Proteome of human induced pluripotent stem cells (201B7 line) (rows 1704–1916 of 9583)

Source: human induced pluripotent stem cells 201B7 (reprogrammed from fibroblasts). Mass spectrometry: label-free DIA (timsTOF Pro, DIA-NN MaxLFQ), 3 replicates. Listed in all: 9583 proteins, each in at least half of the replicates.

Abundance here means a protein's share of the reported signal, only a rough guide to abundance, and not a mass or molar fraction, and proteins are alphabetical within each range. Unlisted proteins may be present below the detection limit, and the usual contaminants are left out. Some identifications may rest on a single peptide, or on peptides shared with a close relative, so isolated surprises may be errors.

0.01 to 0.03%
- ACBD6
- ADAM5
- ADNP
- AGK
- AGL
- AGPS
- AKR7A2
- ANXA11
- APP
- ARFIP1
- ARMC1
- ARPC4
- ARPP19
- ASS1
- ATAD1
- ATG3
- BABAM2
- BCAS2
- BET1
- C1orf122
- CASP6
- CBL
- CCNA2
- CDC23
- CDC73
- CDRT15
- CEBPZ
- CIAO2B
- CLINT1
- CMAS
- CMC1
- COPS8
- CPSF2
- CTR9
- CTSV
- CWC27
- CXADR
- CZIB
- DCPS
- DCXR
- DDI2
- DDX10
- DDX19A
- DDX24
- DPF2
- DPM1
- DSP
- EHMT2
- FANCI
- GAA
- GALNT2
- GASK1B
- GET4
- GFUS
- GGCT
- GINS2
- GINS3
- GLB1
- GLDC
- GM2A
- GNG12
- GNL2
- GOLM1
- GOLT1B
- GTF3C3
- HBS1L
- HDHD2
- HEBP2
- HGS
- HIBADH
- HIVEP1
- HMGN1
- HMGN4
- HSP90AA2P
- HSPA14
- IGFBP2
- IK
- ITGB5
- KIF1A
- LRP1
- LSM12
- LSM4
- LSS
- MAPK3
- MCRIP1
- MFAP1
- MINPP1
- MORF4L1
- MORF4L2
- MRPL12
- MRPL15
- MRPL38
- MRPL45
- MRPL50
- MRPS27
- MRPS9
- MRRF
- MYEF2
- NCKAP1
- NDUFB7
- NELFB
- NFU1
- NIT2
- NMD3
- NOP53
- NOP9
- NPLOC4
- NRM
- NTMT1
- NUDT16L1
- NUDT2
- NUP188
- NUP35
- NUP43
- OCIAD1
- OCLN
- OSBPL8
- PACSIN2
- PALS2
- PAPSS1
- PCCB
- PDS5A
- PDS5B
- PDXK
- PFKL
- PGAM5
- PHF6
- PICALM
- PIGS
- PIMREG
- PIPOX
- PLEC
- PLOD1
- PMPCB
- POLA1
- PPP2R5E
- PPP3CA
- PPP6C
- PRCC
- PRKCI
- PRXL2A
- PSMD10
- PSMD2
- PTBP3
- PTGR1
- PTK2
- PUS1
- QDPR
- RAB13
- RAB3A
- RAB5A
- RAB5B
- RAB6A
- RAB9A
- RABL6
- RAD21
- RBM10
- RBM28
- RCOR2
- RFC1
- RHOA
- RPF2
- RPRD1B
- RSL24D1
- RTCA
- SCAF4
- SDHC
- SEC23B
- SEC61A1
- SEH1L
- SEPTIN7
- SH3GL1
- SKIC3
- SLC29A1
- SMAP1
- SMARCD2
- SORD
- SOX2
- SPAG7
- SPIN1
- TBC1D4
- THOC3
- THOP1
- THYN1
- TK1
- TM9SF4
- TMEM214
- TOMM5
- TP53BP1
- TPX2
- TRAPPC1
- TTLL13
- TWF2
- TXLNG
- TXN2
- UBA3
- UBA5
- UBA6
- UBAP2
- UBLCP1
- UBXN4
- UCHL3
- UCHL5
- UNC45A
- VPS33A
- WDR7
- YLPM1
- ZC3HC1
- ZMPSTE24
- ZNF326
- ZNF428
- ZNF638
- ZPR1